## Ribonucleoside-diphosphate reductase (Os06g0168600), Oryza sativa [A0A0P0WTF8]

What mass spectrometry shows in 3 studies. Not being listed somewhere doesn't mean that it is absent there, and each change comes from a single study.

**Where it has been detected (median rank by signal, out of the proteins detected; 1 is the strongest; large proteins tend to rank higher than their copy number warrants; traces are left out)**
- cultured cells  #830 of 1900 (1 study)
- leaf  #3000 of 7700 (2 studies, 2900 to 3100)

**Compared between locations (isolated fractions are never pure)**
- seed vs leaf [Oryza sativa]: 2.9× lower (n=3)